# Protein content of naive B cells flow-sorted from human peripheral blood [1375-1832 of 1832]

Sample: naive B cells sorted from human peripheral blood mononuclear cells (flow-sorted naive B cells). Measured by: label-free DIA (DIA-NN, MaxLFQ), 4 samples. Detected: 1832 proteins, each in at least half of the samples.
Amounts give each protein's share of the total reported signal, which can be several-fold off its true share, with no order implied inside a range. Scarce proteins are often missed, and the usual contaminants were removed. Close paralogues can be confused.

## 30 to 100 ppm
* ABI1, Abl interactor 1 [Q8IZP0]
* ACTBL2, Beta-actin-like protein 2 [Q562R1]
* ADARB1, Double-stranded RNA-specific editase 1 [P78563]
* CNOT1, CCR4-NOT transcription complex subunit 1 [A5YKK6]
* CSTF3, Cleavage stimulation factor subunit 3 [Q12996]
* CUL3, Cullin-3 [Q13618]
* DPM1, Dolichol-phosphate mannosyltransferase subunit 1 [O60762]
* GNAS, Guanine nucleotide-binding protein G(s) subunit alpha isoforms XLas [Q5JWF2]
* GSPT1, Eukaryotic peptide chain release factor GTP-binding subunit ERF3A [P15170]
* HSPH1, Heat shock protein 105 kDa [Q92598]
* LYPLAL1, Lysophospholipase-like protein 1 [Q5VWZ2]
* MAVS, Mitochondrial antiviral-signaling protein [Q7Z434]
* NEU2, Sialidase-2 [Q9Y3R4]
* NR2C2, Nuclear receptor subfamily 2 group C member 2 [P49116]
* NUP133, Nuclear pore complex protein Nup133 [Q8WUM0]
* PEF1, Peflin [Q9UBV8]
* PSMD6, 26S proteasome non-ATPase regulatory subunit 6 [Q15008]
* PSMD9, 26S proteasome non-ATPase regulatory subunit 9 [O00233]
* SGTA, Small glutamine-rich tetratricopeptide repeat-containing protein alpha [O43765]
* THOC6, THO complex subunit 6 [Q86W42]
* TXNDC12, Thioredoxin domain-containing protein 12 [O95881]
* WARS1, Tryptophan--tRNA ligase, cytoplasmic [P23381]
* WASF2, Actin-binding protein WASF2 [Q9Y6W5]

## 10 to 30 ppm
* ABCB7, Iron-sulfur clusters transporter ABCB7, mitochondrial [O75027]
* ACAD9, Complex I assembly factor ACAD9, mitochondrial [Q9H845]
* ACADS, Short-chain specific acyl-CoA dehydrogenase, mitochondrial [P16219]
* ACADSB, Short/branched chain specific acyl-CoA dehydrogenase, mitochondrial [P45954]
* ACOT1, Acyl-coenzyme A thioesterase 1 [Q86TX2]
* ADISSP, Adipose-secreted signaling protein [Q9GZN8]
* AGO1, Protein argonaute-1 [Q9UL18]
* AHCYL1/AHCYL2, S-adenosylhomocysteine hydrolase-like protein 1 [O43865]
* AK3, GTP:AMP phosphotransferase AK3, mitochondrial [Q9UIJ7]
* AP1S2, AP-1 complex subunit sigma-2 [P56377]
* AP2S1, AP-2 complex subunit sigma [P53680]
* ARF4, ADP-ribosylation factor 4 [P18085]
* ARFIP1, Arfaptin-1 [P53367]
* ARID1A, AT-rich interactive domain-containing protein 1A [O14497]
* ASH2L, Set1/Ash2 histone methyltransferase complex subunit ASH2 [Q9UBL3]
* ASPSCR1, Tether containing UBX domain for GLUT4 [Q9BZE9]
* ATM, Serine-protein kinase ATM [Q13315]
* ATP6V0D1, V-type proton ATPase subunit d 1 [P61421]
* ATXN10, Ataxin-10 [Q9UBB4]
* BLNK, B-cell linker protein [Q8WV28]
* BPI, Bactericidal permeability-increasing protein [P17213]
* BROX, BRO1 domain-containing protein BROX [Q5VW32]
* CA2, Carbonic anhydrase 2 [P00918]
* CAD, Multifunctional protein CAD [P27708]
* CAPRIN1, Caprin-1 [Q14444]
* CASP1, Caspase-1 [P29466]
* CBR3, Carbonyl reductase [NADPH] 3 [O75828]
* CCDC124, Coiled-coil domain-containing protein 124 [Q96CT7]
* CCT6B, T-complex protein 1 subunit zeta-2 [Q92526]
* CD2BP2, CD2 antigen cytoplasmic tail-binding protein 2 [O95400]
* CDK5RAP3, CDK5 regulatory subunit-associated protein 3 [Q96JB5]
* CDK6, Cyclin-dependent kinase 6 [Q00534]
* CHD4, Chromodomain-helicase-DNA-binding protein 4 [Q14839]
* CHLSN, Protein cholesin [Q9BRJ6]
* CHMP4A, Charged multivesicular body protein 4a [Q9BY43]
* CHMP7, Charged multivesicular body protein 7 [Q8WUX9]
* CHTOP, Chromatin target of PRMT1 protein [Q9Y3Y2]
* CKAP4, Cytoskeleton-associated protein 4 [Q07065]
* CKB, Creatine kinase B-type [P12277]
* CMAS, N-acylneuraminate cytidylyltransferase [Q8NFW8]
* COASY, Bifunctional coenzyme A synthase [Q13057]
* COPB1, Coatomer subunit beta [P53618]
* COPS5, COP9 signalosome complex subunit 5 [Q92905]
* COQ5, 2-methoxy-6-polyprenyl-1,4-benzoquinol methylase, mitochondrial [Q5HYK3]
* CORO1C, Coronin-1C [Q9ULV4]
* COX5A, Cytochrome c oxidase subunit 5A, mitochondrial [P20674]
* CPNE2, Copine-2 [Q96FN4]
* CPPED1, Serine/threonine-protein phosphatase CPPED1 [Q9BRF8]
* CPT2, Carnitine O-palmitoyltransferase 2, mitochondrial [P23786]
* CRKL, Crk-like protein [P46109]
* CRYBG1, Beta/gamma crystallin domain-containing protein 1 [Q9Y4K1]
* CSNK2A1, Casein kinase II subunit alpha [P68400]
* CSRP1, Cysteine and glycine-rich protein 1 [P21291]
* CTSV, Cathepsin L2 [O60911]
* DARS2, Aspartate--tRNA ligase, mitochondrial [Q6PI48]
* DCTN1, Dynactin subunit 1 [Q14203]
* DDT, D-dopachrome decarboxylase [P30046]
* DEF6, Differentially expressed in FDCP 6 homolog [Q9H4E7]
* DENND2D, DENN domain-containing protein 2D [Q9H6A0]
* DFFA, DNA fragmentation factor subunit alpha [O00273]
* DGKA, Diacylglycerol kinase alpha [P23743]
* DGLUCY, D-glutamate cyclase, mitochondrial [Q7Z3D6]
* DHRS7, Dehydrogenase/reductase SDR family member 7 [Q9Y394]
* DIS3, Exosome complex exonuclease RRP44 [Q9Y2L1]
* DNAJB11, DnaJ homolog subfamily B member 11 [Q9UBS4]
* DNASE1L2, Deoxyribonuclease-1-like 2 [Q92874]
* DOCK11, Dedicator of cytokinesis protein 11 [Q5JSL3]
* DR1, Protein Dr1 [Q01658]
* DSTN, Destrin [P60981]
* DTYMK, Thymidylate kinase [P23919]
* DYNLL2, Dynein light chain 2, cytoplasmic [Q96FJ2]
* EEIG1, Early estrogen-induced gene 1 protein [Q5T9C2]
* EIF4G2, Eukaryotic translation initiation factor 4 gamma 2 [P78344]
* ELMO2, Engulfment and cell motility protein 2 [Q96JJ3]
* EPS15, Epidermal growth factor receptor substrate 15 [P42566]
* ERLIN2, Erlin-2 [O94905]
* ETF1, Eukaryotic peptide chain release factor subunit 1 [P62495]
* EVI2B, Protein EVI2B [P34910]
* EXOSC9, Exosome complex component RRP45 [Q06265]
* FAM120A, Constitutive coactivator of PPAR-gamma-like protein 1 [Q9NZB2]
* FAU, Ubiquitin-like FUBI-ribosomal protein eS30 fusion protein [P62861]
* FCRLA, Fc receptor-like A [Q7L513]
* FGD3, FYVE, RhoGEF and PH domain-containing protein 3 [Q5JSP0]
* FLYWCH2, FLYWCH family member 2 [Q96CP2]
* FN3KRP, Ketosamine-3-kinase [Q9HA64]
* FOXK1, Forkhead box protein K1 [P85037]
* FRG1, Protein FRG1 [Q14331]
* FTL, Ferritin light chain [P02792]
* FXR1, RNA-binding protein FXR1 [P51114]
* GAK, Cyclin-G-associated kinase [O14976]
* GALK1, Galactokinase [P51570]
* GAR1, H/ACA ribonucleoprotein complex subunit 1 [Q9NY12]
* GBE1, 1,4-alpha-glucan-branching enzyme [Q04446]
* GHITM, Growth hormone-inducible transmembrane protein [Q9H3K2]
* GIT2, ARF GTPase-activating protein GIT2 [Q14161]
* GLRX, Glutaredoxin-1 [P35754]
* GLTP, Glycolipid transfer protein [Q9NZD2]
* GMPPA, Mannose-1-phosphate guanylyltransferase regulatory subunit alpha [Q96IJ6]
* GNPDA2, Glucosamine-6-phosphate deaminase 2 [Q8TDQ7]
* GPD2, Glycerol-3-phosphate dehydrogenase, mitochondrial [P43304]
* GPS1, COP9 signalosome complex subunit 1 [Q13098]
* HDHD5, Haloacid dehalogenase-like hydrolase domain-containing 5 [Q9BXW7]
* HGS, Hepatocyte growth factor-regulated tyrosine kinase substrate [O14964]
* HMGCL, Hydroxymethylglutaryl-CoA lyase, mitochondrial [P35914]
* HNRNPH2, Heterogeneous nuclear ribonucleoprotein H2 [P55795]
* HSD17B12, Very-long-chain 3-oxoacyl-CoA reductase [Q53GQ0]
* HSD17B8, (3R)-3-hydroxyacyl-CoA dehydrogenase [Q92506]
* IARS1, Isoleucine--tRNA ligase, cytoplasmic [P41252]
* IGBP1, Immunoglobulin-binding protein 1 [P78318]
* IPO5, Importin-5 [O00410]
* IPO7, Importin-7 [O95373]
* IRF8, Interferon regulatory factor 8 [Q02556]
* ISY1, Pre-mRNA-splicing factor ISY1 homolog [Q9ULR0]
* ITGA4, Integrin alpha-4 [P13612]
* ITPR1, Inositol 1,4,5-trisphosphate-gated calcium channel ITPR1 [Q14643]
* ITSN2, Intersectin-2 [Q9NZM3]
* IVD, Isovaleryl-CoA dehydrogenase, mitochondrial [P26440]
* KMO, Kynurenine 3-monooxygenase [O15229]
* LAIR1, Leukocyte-associated immunoglobulin-like receptor 1 [Q6GTX8]
* LARP1, La-related protein 1 [Q6PKG0]
* LCP2, Lymphocyte cytosolic protein 2 [Q13094]
* LRRC59, Leucine-rich repeat-containing protein 59 [Q96AG4]
* LSM14A, Protein LSM14 homolog A [Q8ND56]
* LUC7L3, Luc7-like protein 3 [O95232]
* LYPLA2, Acyl-protein thioesterase 2 [O95372]
* MAPK3, Mitogen-activated protein kinase 3 [P27361]
* MAPRE2, Microtubule-associated protein RP/EB family member 2 [Q15555]
* MARCKSL1, MARCKS-related protein [P49006]
* MARK2, Serine/threonine-protein kinase MARK2 [Q7KZI7]
* MBOAT7, Membrane-bound acylglycerophosphatidylinositol O-acyltransferase MBOAT7 [Q96N66]
* MCCC2, Methylcrotonoyl-CoA carboxylase beta chain, mitochondrial [Q9HCC0]
* MCM3, DNA replication licensing factor MCM3 [P25205]
* MCM5, DNA replication licensing factor MCM5 [P33992]
* MEMO1, Protein MEMO1 [Q9Y316]
* MPI, Mannose-6-phosphate isomerase [P34949]
* MRE11, Double-strand break repair protein MRE11 [P49959]
* MTCH2, Mitochondrial carrier homolog 2 [Q9Y6C9]
* MYG1, MYG1 exonuclease [Q9HB07]
* MYH10, Myosin-10 [P35580]
* MYH11, Myosin-11 [P35749]
* MYO1F, Unconventional myosin-If [O00160]
* NAA50, N-alpha-acetyltransferase 50 [Q9GZZ1]
* NAMPT, Nicotinamide phosphoribosyltransferase [P43490]
* NANS, N-acetylneuraminate-9-phosphate synthase [Q9NR45]
* NBEAL2, Neurobeachin-like protein 2 [Q6ZNJ1]
* NCBP3, Nuclear cap-binding protein subunit 3 [Q53F19]
* NCK1, SH2/SH3 adapter protein NCK1 [P16333]
* NCKAP1L, Nck-associated protein 1-like [P55160]
* NDRG1, Protein NDRG1 [Q92597]
* NDUFA9, NADH dehydrogenase [ubiquinone] 1 alpha subcomplex subunit 9, mitochondrial [Q16795]
* NDUFB10, NADH dehydrogenase [ubiquinone] 1 beta subcomplex subunit 10 [O96000]
* NDUFB11, NADH dehydrogenase [ubiquinone] 1 beta subcomplex subunit 11, mitochondrial [Q9NX14]
* NDUFS4, NADH dehydrogenase [ubiquinone] iron-sulfur protein 4, mitochondrial [O43181]
* NDUFS7, NADH dehydrogenase [ubiquinone] iron-sulfur protein 7, mitochondrial [O75251]
* NECAP2, Adaptin ear-binding coat-associated protein 2 [Q9NVZ3]
* NELFB, Negative elongation factor B [Q8WX92]
* NELFE, Negative elongation factor E [P18615]
* NIPSNAP1, Protein NipSnap homolog 1 [Q9BPW8]
* NIPSNAP3A, Protein NipSnap homolog 3A [Q9UFN0]
* NMNAT1, Nicotinamide/nicotinic acid mononucleotide adenylyltransferase 1 [Q9HAN9]
* NMT1, Glycylpeptide N-tetradecanoyltransferase 1 [P30419]
* NOP2, 28S rRNA (cytosine(4447)-C(5))-methyltransferase [P46087]
* NQO2, Ribosyldihydronicotinamide dehydrogenase [quinone] [P16083]
* NT5C, 5'(3')-deoxyribonucleotidase, cytosolic type [Q8TCD5]
* NUP153, Nuclear pore complex protein Nup153 [P49790]
* NUP214, Nuclear pore complex protein Nup214 [P35658]
* NUP37, Nucleoporin Nup37 [Q8NFH4]
* NUP54, Nucleoporin p54 [Q7Z3B4]
* OLA1, Obg-like ATPase 1 [Q9NTK5]
* OSBPL8, Oxysterol-binding protein-related protein 8 [Q9BZF1]
* PANK4, 4'-phosphopantetheine phosphatase [Q9NVE7]
* PCYOX1, Prenylcysteine oxidase 1 [Q9UHG3]
* PCYT1A, Choline-phosphate cytidylyltransferase A [P49585]
* PDP1, [Pyruvate dehydrogenase [acetyl-transferring]]-phosphatase 1, mitochondrial [Q9P0J1]
* PDPR, Pyruvate dehydrogenase phosphatase regulatory subunit, mitochondrial [Q8NCN5]
* PDS5A, Sister chromatid cohesion protein PDS5 homolog A [Q29RF7]
* PEPD, Xaa-Pro dipeptidase [P12955]
* PFAS, Phosphoribosylformylglycinamidine synthase [O15067]
* PGP, Glycerol-3-phosphate phosphatase [A6NDG6]
* PICALM, Phosphatidylinositol-binding clathrin assembly protein [Q13492]
* PIK3C3, Phosphatidylinositol 3-kinase catalytic subunit type 3 [Q8NEB9]
* PIK3R1, Phosphatidylinositol 3-kinase regulatory subunit alpha [P27986]
* PLAA, Phospholipase A-2-activating protein [Q9Y263]
* PMPCA, Mitochondrial-processing peptidase subunit alpha [Q10713]
* PMPCB, Mitochondrial-processing peptidase subunit beta [O75439]
* PNO1, RNA-binding protein PNO1 [Q9NRX1]
* POLD1, DNA polymerase delta catalytic subunit [P28340]
* POLR2H, DNA-directed RNA polymerases I, II, and III subunit RPABC3 [P52434]
* POU2F2, POU domain, class 2, transcription factor 2 [P09086]
* PPM1A, Protein phosphatase 1A [P35813]
* PPM1B, Protein phosphatase 1B [O75688]
* PPP1R2, Protein phosphatase inhibitor 2 [P41236]
* PPP1R7, Protein phosphatase 1 regulatory subunit 7 [Q15435]
* PPP2R5D, Serine/threonine-protein phosphatase 2A 56 kDa regulatory subunit delta isoform [Q14738]
* PRG2, Bone marrow proteoglycan [P13727]
* PRRC1, Protein PRRC1 [Q96M27]
* PRRC2C, Protein PRRC2C [Q9Y520]
* PSMD5, 26S proteasome non-ATPase regulatory subunit 5 [Q16401]
* PURA, Transcriptional activator protein Pur-alpha [Q00577]
* PUS1, Pseudouridylate synthase 1 homolog [Q9Y606]
* QDPR, Dihydropteridine reductase [P09417]
* QKI, KH domain-containing RNA-binding protein QKI [Q96PU8]
* RAB18, Ras-related protein Rab-18 [Q9NP72]
* RAB1A, Ras-related protein Rab-1A [P62820]
* RAB29, Ras-related protein Rab-7L1 [O14966]
* RAB3GAP2, Rab3 GTPase-activating protein non-catalytic subunit [Q9H2M9]
* RAB8A, Ras-related protein Rab-8A [P61006]
* RAD21, Double-strand-break repair protein rad21 homolog [O60216]
* RAD50, DNA repair protein RAD50 [Q92878]
* RANBP3, Ran-binding protein 3 [Q9H6Z4]
* RASAL3, RAS protein activator like-3 [Q86YV0]
* RBM10, RNA-binding protein 10 [P98175]
* RFTN1, Raftlin [Q14699]
* RNMT, mRNA cap guanine-N(7) methyltransferase [O43148]
* ROCK1, Rho-associated protein kinase 1 [Q13464]
* RPL18A, Large ribosomal subunit protein eL20 [Q02543]
* RPL24, Large ribosomal subunit protein eL24 [P83731]
* RPS24, Small ribosomal subunit protein eS24 [P62847]
* RTCA, RNA 3'-terminal phosphate cyclase [O00442]
* S100A10, Protein S100-A10 [P60903]
* S100A16, Protein S100-A16 [Q96FQ6]
* SAFB2, Scaffold attachment factor B2 [Q14151]
* SAMM50, Sorting and assembly machinery component 50 homolog [Q9Y512]
* SCARB2, Lysosome membrane protein 2 [Q14108]
* SCFD1, Sec1 family domain-containing protein 1 [Q8WVM8]
* SEC11A, Signal peptidase complex catalytic subunit SEC11A [P67812]
* SEC23B, Protein transport protein Sec23B [Q15437]
* SEC23IP, SEC23-interacting protein [Q9Y6Y8]
* SEC31A, Protein transport protein Sec31A [O94979]
* SERPINA3, Alpha-1-antichymotrypsin [P01011]
* SERPINB5, Serpin B5 [P36952]
* SF3A2, Splicing factor 3A subunit 2 [Q15428]
* SF3B6, Splicing factor 3B subunit 6 [Q9Y3B4]
* SH3GL1, Endophilin-A2 [Q99961]
* SLAIN2, SLAIN motif-containing protein 2 [Q9P270]
* SNRPD1, Small nuclear ribonucleoprotein Sm D1 [P62314]
* SNX1, Sorting nexin-1 [Q13596]
* SON, Protein SON [P18583]
* SRP68, Signal recognition particle subunit SRP68 [Q9UHB9]
* SRP72, Signal recognition particle subunit SRP72 [O76094]
* SRPK2, SRSF protein kinase 2 [P78362]
* SRSF10, Serine/arginine-rich splicing factor 10 [O75494]
* SRSF11, Serine/arginine-rich splicing factor 11 [Q05519]
* SRSF4, Serine/arginine-rich splicing factor 4 [Q08170]
* SRSF5, Serine/arginine-rich splicing factor 5 [Q13243]
* SSR4, Translocon-associated protein subunit delta [P51571]
* STAT3, Signal transducer and activator of transcription 3 [P40763]
* STAT6, Signal transducer and activator of transcription 6 [P42226]
* STIM1, Stromal interaction molecule 1 [Q13586]
* STMN1, Stathmin [P16949]
* STRN, Striatin [O43815]
* STX4, Syntaxin-4 [Q12846]
* STXBP2, Syntaxin-binding protein 2 [Q15833]
* SUGT1, Protein SGT1 homolog [Q9Y2Z0]
* SUPT5H, Transcription elongation factor SPT5 [O00267]
* SYTL1, Synaptotagmin-like protein 1 [Q8IYJ3]
* TAF15, TATA-binding protein-associated factor 2N [Q92804]
* TBC1D5, TBC1 domain family member 5 [Q92609]
* TBL1XR1, F-box-like/WD repeat-containing protein TBL1XR1 [Q9BZK7]
* TERF2, Telomeric repeat-binding factor 2 [Q15554]
* TIMM50, Mitochondrial import inner membrane translocase subunit TIM50 [Q3ZCQ8]
* TIPRL, TIP41-like protein [O75663]
* TLE3, Transducin-like enhancer protein 3 [Q04726]
* TMED2, Transmembrane emp24 domain-containing protein 2 [Q15363]
* TMED7, Transmembrane emp24 domain-containing protein 7 [Q9Y3B3]
* TOMM40, Mitochondrial import receptor subunit TOM40 homolog [O96008]
* TPP2, Tripeptidyl-peptidase 2 [P29144]
* TRIM25, E3 ubiquitin/ISG15 ligase TRIM25 [Q14258]
* TRNT1, CCA tRNA nucleotidyltransferase 1, mitochondrial [Q96Q11]
* TUBB6, Tubulin beta-6 chain [Q9BUF5]
* TXNRD2, Thioredoxin reductase 2, mitochondrial [Q9NNW7]
* UBAP2L, Ubiquitin-associated protein 2-like [Q14157]
* UBE2K, Ubiquitin-conjugating enzyme E2 K [P61086]
* UFC1, Ubiquitin-fold modifier-conjugating enzyme 1 [Q9Y3C8]
* UFD1, Ubiquitin recognition factor in ER-associated degradation protein 1 [Q92890]
* USP47, Ubiquitin carboxyl-terminal hydrolase 47 [Q96K76]
* VAV1, Proto-oncogene vav [P15498]
* VPS16, Vacuolar protein sorting-associated protein 16 homolog [Q9H269]
* VPS4B, Vacuolar protein sorting-associated protein 4B [O75351]
* WASHC2A/WASHC2C, WASH complex subunit 2A [Q641Q2]
* WBP2, WW domain-binding protein 2 [Q969T9]
* WDR18, WD repeat-containing protein 18 [Q9BV38]
* WDR37, WD repeat-containing protein 37 [Q9Y2I8]
* WDR43, WD repeat-containing protein 43 [Q15061]
* WDR44, WD repeat-containing protein 44 [Q5JSH3]
* WTAP, Pre-mRNA-splicing regulator WTAP [Q15007]
* XPO7, Exportin-7 [Q9UIA9]
* YLPM1, YLP motif-containing protein 1 [P49750]
* ZC3H11A, Zinc finger CCCH domain-containing protein 11A [O75152]
* ZC3H14, Zinc finger CCCH domain-containing protein 14 [Q6PJT7]
* ZCCHC8, Zinc finger CCHC domain-containing protein 8 [Q6NZY4]
* ZFP91, E3 ubiquitin-protein ligase ZFP91 [Q96JP5]
* ZRANB2, Zinc finger Ran-binding domain-containing protein 2 [O95218]

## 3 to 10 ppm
* ABCD1, ATP-binding cassette sub-family D member 1 [P33897]
* ABLIM1, Actin-binding LIM protein 1 [O14639]
* ACO1, Cytoplasmic aconitate hydratase [P21399]
* ACOT13, Acyl-coenzyme A thioesterase 13 [Q9NPJ3]
* ACOT9, Acyl-coenzyme A thioesterase 9, mitochondrial [Q9Y305]
* AKAP13, A-kinase anchor protein 13 [Q12802]
* ALDH4A1, Delta-1-pyrroline-5-carboxylate dehydrogenase, mitochondrial [P30038]
* ARAF, Serine/threonine-protein kinase A-Raf [P10398]
* ARFGAP2, ADP-ribosylation factor GTPase-activating protein 2 [Q8N6H7]
* ARGLU1, Arginine and glutamate-rich protein 1 [Q9NWB6]
* ARHGEF7, Rho guanine nucleotide exchange factor 7 [Q14155]
* ATL3, Atlastin-3 [Q6DD88]
* ATP13A1, Endoplasmic reticulum transmembrane helix translocase [Q9HD20]
* ATP6V1H, V-type proton ATPase subunit H [Q9UI12]
* BABAM2, BRISC and BRCA1-A complex member 2 [Q9NXR7]
* BANF1, Barrier-to-autointegration factor [O75531]
* BCL2L13, Bcl-2-like protein 13 [Q9BXK5]
* CD2AP, CD2-associated protein [Q9Y5K6]
* CDK11B/CDK11A, Cyclin-dependent kinase 11B [P21127]
* CENPC, Centromere protein C [Q03188]
* CHMP2A, Charged multivesicular body protein 2a [O43633]
* CLPP, ATP-dependent Clp protease proteolytic subunit, mitochondrial [Q16740]
* COBLL1, Cordon-bleu protein-like 1 [Q53SF7]
* COPE, Coatomer subunit epsilon [O14579]
* COX7A2, Cytochrome c oxidase subunit 7A2, mitochondrial [P14406]
* CRNKL1, Crooked neck-like protein 1 [Q9BZJ0]
* CUL4B, Cullin-4B [Q13620]
* CWF19L1, CWF19-like protein 1 [Q69YN2]
* DBI, Acyl-CoA-binding protein [P07108]
* DDX23, Probable ATP-dependent RNA helicase DDX23 [Q9BUQ8]
* DDX39A, ATP-dependent RNA helicase DDX39A [O00148]
* DDX46, Probable ATP-dependent RNA helicase DDX46 [Q7L014]
* DRG1, Developmentally-regulated GTP-binding protein 1 [Q9Y295]
* EEFSEC, Selenocysteine-specific elongation factor [P57772]
* EIF1B/EIF1, Eukaryotic translation initiation factor 1b [O60739]
* EIF2AK2, Interferon-induced, double-stranded RNA-activated protein kinase [P19525]
* EML3, Echinoderm microtubule-associated protein-like 3 [Q32P44]
* EPX, Eosinophil peroxidase [P11678]
* ERLIN1, Erlin-1 [O75477]
* EXOSC2, Exosome complex component RRP4 [Q13868]
* EXOSC6, Exosome complex component MTR3 [Q5RKV6]
* FIP1L1, Pre-mRNA 3'-end-processing factor FIP1 [Q6UN15]
* FKBP15, FK506-binding protein 15 [Q5T1M5]
* FKBP8, Peptidyl-prolyl cis-trans isomerase FKBP8 [Q14318]
* GET3, ATPase GET3 [O43681]
* GFM1, Elongation factor G, mitochondrial [Q96RP9]
* GGA2, ADP-ribosylation factor-binding protein GGA2 [Q9UJY4]
* GLG1, Golgi apparatus protein 1 [Q92896]
* GMDS, GDP-mannose 4,6 dehydratase [O60547]
* GMIP, GEM-interacting protein [Q9P107]
* GORASP2, Golgi reassembly-stacking protein 2 [Q9H8Y8]
* GYG1, Glycogenin-1 [P46976]
* HTATSF1, 17S U2 SnRNP complex component HTATSF1 [O43719]
* HUWE1, E3 ubiquitin-protein ligase HUWE1 [Q7Z6Z7]
* IDE, Insulin-degrading enzyme [P14735]
* IFI35, Interferon-induced 35 kDa protein [P80217]
* ISG15, Ubiquitin-like protein ISG15 [P05161]
* KIF2A, Kinesin-like protein KIF2A [O00139]
* KRR1, KRR1 small subunit processome component homolog [Q13601]
* LAMP2, Lysosome-associated membrane glycoprotein 2 [P13473]
* LSM12, Protein LSM12 [Q3MHD2]
* LSS, Lanosterol synthase [P48449]
* MAP4K1, Mitogen-activated protein kinase kinase kinase kinase 1 [Q92918]
* MCTS1, Malignant T-cell-amplified sequence 1 [Q9ULC4]
* METAP1, Methionine aminopeptidase 1 [P53582]
* MGST3, Glutathione S-transferase 3, mitochondrial [O14880]
* MICAL1, [F-actin]-monooxygenase MICAL1 [Q8TDZ2]
* MIEN1, Migration and invasion enhancer 1 [Q9BRT3]
* MVD, Diphosphomevalonate decarboxylase [P53602]
* MYO9B, Unconventional myosin-IXb [Q13459]
* NAT10, RNA cytidine acetyltransferase [Q9H0A0]
* NDUFB5, NADH dehydrogenase [ubiquinone] 1 beta subcomplex subunit 5, mitochondrial [O43674]
* NEK7, Serine/threonine-protein kinase Nek7 [Q8TDX7]
* NPLOC4, Nuclear protein localization protein 4 homolog [Q8TAT6]
* NR3C1, Glucocorticoid receptor [P04150]
* NUP155, Nuclear pore complex protein Nup155 [O75694]
* OGT, UDP-N-acetylglucosamine--peptide N-acetylglucosaminyltransferase 110 kDa subunit [O15294]
* PAF1, RNA polymerase II-associated factor 1 homolog [Q8N7H5]
* PAFAH1B2, Platelet-activating factor acetylhydrolase IB subunit alpha2 [P68402]
* PAPOLA, Poly(A) polymerase alpha [P51003]
* PGAM5, Serine/threonine-protein phosphatase PGAM5, mitochondrial [Q96HS1]
* POLR2M, DNA-directed RNA polymerase II subunit GRINL1A [P0CAP2]
* POR, NADPH--cytochrome P450 reductase [P16435]
* PPIL3, Peptidyl-prolyl cis-trans isomerase-like 3 [Q9H2H8]
* PRKACB, cAMP-dependent protein kinase catalytic subunit beta [P22694]
* PTGES2, Prostaglandin E synthase 2 [Q9H7Z7]
* PTPRE, Receptor-type tyrosine-protein phosphatase epsilon [P23469]
* PURB, Transcriptional regulator protein Pur-beta [Q96QR8]
* QARS1, Glutamine--tRNA ligase [P47897]
* RAB24, Ras-related protein Rab-24 [Q969Q5]
* RAB3GAP1, Rab3 GTPase-activating protein catalytic subunit [Q15042]
* RBM15, RNA-binding protein 15 [Q96T37]
* RIC8A, Chaperone Ric-8A [Q9NPQ8]
* RNASE7, Ribonuclease 7 [Q9H1E1]
* RNF20, E3 ubiquitin-protein ligase BRE1A [Q5VTR2]
* RPL9, Large ribosomal subunit protein uL6 [P32969]
* RPS21, Small ribosomal subunit protein eS21 [P63220]
* RSU1, Ras suppressor protein 1 [Q15404]
* SART1, U4/U6.U5 tri-snRNP-associated protein 1 [O43290]
* SCAMP2, Secretory carrier-associated membrane protein 2 [O15127]
* SDR39U1, Epimerase family protein SDR39U1 [Q9NRG7]
* SEH1L, Nucleoporin SEH1 [Q96EE3]
* SLC25A20, Mitochondrial carnitine/acylcarnitine carrier protein [O43772]
* SLK, STE20-like serine/threonine-protein kinase [Q9H2G2]
* SNRPC, U1 small nuclear ribonucleoprotein C [P09234]
* SNX9, Sorting nexin-9 [Q9Y5X1]
* SRM, Spermidine synthase [P19623]
* STAT2, Signal transducer and activator of transcription 2 [P52630]
* STX12, Syntaxin-12 [Q86Y82]
* SYMPK, Symplekin [Q92797]
* SYNE3, Nesprin-3 [Q6ZMZ3]
* THOC1, THO complex subunit 1 [Q96FV9]
* TRIM21, E3 ubiquitin-protein ligase TRIM21 [P19474]
* TRIP12, E3 ubiquitin-protein ligase TRIP12 [Q14669]
* UBA7, Ubiquitin-like modifier-activating enzyme 7 [P41226]
* UCHL3, Ubiquitin carboxyl-terminal hydrolase isozyme L3 [P15374]
* UNC13D, Protein unc-13 homolog D [Q70J99]
* WDR36, WD repeat-containing protein 36 [Q8NI36]
* YKT6, Synaptobrevin homolog YKT6 [O15498]
* ZC3H4, Zinc finger CCCH domain-containing protein 4 [Q9UPT8]
* ZFR, Zinc finger RNA-binding protein [Q96KR1]

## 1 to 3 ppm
* AGL, Glycogen debranching enzyme [P35573]
* ATP1B3, Sodium/potassium-transporting ATPase subunit beta-3 [P54709]
* CUL2, Cullin-2 [Q13617]
* EXOSC5, Exosome complex component RRP46 [Q9NQT4]
* FLI1, Friend leukemia integration 1 transcription factor [Q01543]
* GTPBP1, GTP-binding protein 1 [O00178]
* HSD17B11, Estradiol 17-beta-dehydrogenase 11 [Q8NBQ5]
* MTREX, Exosome RNA helicase MTR4 [P42285]
* NCF4, Neutrophil cytosol factor 4 [Q15080]
* NDUFA8, NADH dehydrogenase [ubiquinone] 1 alpha subcomplex subunit 8 [P51970]
* NDUFB9, NADH dehydrogenase [ubiquinone] 1 beta subcomplex subunit 9 [Q9Y6M9]
* PPHLN1, Periphilin-1 [Q8NEY8]
* PREX1, Phosphatidylinositol 3,4,5-trisphosphate-dependent Rac exchanger 1 protein [Q8TCU6]
* PRPSAP1, Phosphoribosyl pyrophosphate synthase-associated protein 1 [Q14558]
* PTPN11, Tyrosine-protein phosphatase non-receptor type 11 [Q06124]
* RER1, Protein RER1 [O15258]
* STAG2, Cohesin subunit SA-2 [Q8N3U4]
* TAOK3, Serine/threonine-protein kinase TAO3 [Q9H2K8]
* WASH6P, WAS protein family homolog 6 [Q9NQA3]
* ZC3H15, Zinc finger CCCH domain-containing protein 15 [Q8WU90]

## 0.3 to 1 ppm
* GNS, N-acetylglucosamine-6-sulfatase [P15586]